Plasma lysophospholipids in high-fat-fed male C57BL/6J mice given orlistat (Xenical)

Male C57BL/6J mice on a 60 kcal% fat diet received either orlistat (Xenical, 50 mg/kg/day) or saline by daily oral gavage for six weeks. Orlistat inhibits pancreatic and gastric lipases, so less dietary fat is absorbed, and it served as a positive control for anti-obesity effects. Plasma lysophospholipids were measured by reversed-phase UPLC-QTOF mass spectrometry.

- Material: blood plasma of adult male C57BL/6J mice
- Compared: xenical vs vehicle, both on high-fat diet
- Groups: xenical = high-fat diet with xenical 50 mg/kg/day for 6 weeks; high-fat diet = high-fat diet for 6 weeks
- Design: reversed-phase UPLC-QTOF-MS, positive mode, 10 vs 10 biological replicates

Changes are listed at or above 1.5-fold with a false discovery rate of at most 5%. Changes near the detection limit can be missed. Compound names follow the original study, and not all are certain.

Of 12 compounds compared, 1 was higher and none lower in “xenical” than in “high-fat diet”.

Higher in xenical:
LPC 20:2: 1.6-fold.

LPC 20:2, which carries an eicosadienoic acid chain, rises with orlistat, beyond the level seen in normal-diet mice.